Title: rab8b, small monomeric GTPase in Danio rerio [A5PLC7]

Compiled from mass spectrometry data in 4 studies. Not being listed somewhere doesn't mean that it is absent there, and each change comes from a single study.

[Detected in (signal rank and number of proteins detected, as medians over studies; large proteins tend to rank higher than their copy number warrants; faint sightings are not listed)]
PAC2 cells: no. 1700 of 6400 (1 study)
liver: no. 2900 of 5200 (1 study)
sperm: no. 3000 of 4700 (1 study)
atrium: no. 3300 of 5300 (1 study)
ventricle: no. 3500 of 5000 (1 study)